ENPP1 – Ectonucleotide pyrophosphatase/phosphodiesterase 1, Sus scrofa

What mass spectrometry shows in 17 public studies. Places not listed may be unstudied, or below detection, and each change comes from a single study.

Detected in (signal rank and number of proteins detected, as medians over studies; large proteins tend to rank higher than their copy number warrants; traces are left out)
• anterior pituitary cells | no. 960 of 6400 (1 study)
• lung | no. 1700 of 6100 (1 study)
• kidney | no. 1300 of 3300 (1 study)
• left atrium | no. 1700 of 5200 (1 study)
• right ventricle | no. 1700 of 5000 (1 study)
• lung lower lobe | no. 1500 of 3200 (1 study)
• lung upper lobe | no. 1500 of 2900 (1 study)
• pancreas | no. 2300 of 6500 (2 studies, 2000 to 2700)
• lung | no. 2000 of 4600 (1 study)
• left ventricle | no. 2100 of 5000 (1 study)
• right atrium | no. 2200 of 5200 (1 study)
• endometrium | no. 2200 of 5100 (1 study)
• granulosa cells | no. 1800 of 3100 (1 study)
• longissimus dorsi muscle | no. 2300 of 5100 (1 study)
• liver | no. 2000 of 3700 (2 studies, 1300 to 2700)
• pituitary gland | no. 3600 of 6400 (1 study)
• pancreatic ductal organoids | no. 5700 of 8300 (1 study)

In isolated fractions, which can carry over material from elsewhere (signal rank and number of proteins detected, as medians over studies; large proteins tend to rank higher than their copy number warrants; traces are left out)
• seminal plasma, extracellular vesicles | no. 350 of 1800 (1 study)
• gastric parietal cells, stimulation-associated vesicles | no. 450 of 2400 (1 study)
• gastric parietal cells, tubulovesicles | no. 450 of 2400 (1 study)

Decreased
• longissimus dorsi muscle of large-body Lijiang pigs | 6 months vs 0 months old, large-body Lijiang pigs | 2.7× (n=3)